**SLIT-ROBO Rho GTPase activating protein 1 (SRGAP1) in Sus scrofa**

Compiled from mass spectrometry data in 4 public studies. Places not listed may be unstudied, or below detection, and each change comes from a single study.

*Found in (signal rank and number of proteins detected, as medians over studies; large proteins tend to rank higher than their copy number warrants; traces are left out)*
* anterior pituitary cells — #2400 of 6400 (1 study)
* granulosa cells — #2100 of 4300 (1 study)
* cerebral cortex — #2700 of 4600 (1 study)
* caudate nucleus — #3500 of 5100 (1 study)
* pituitary gland — #4400 of 6400 (1 study)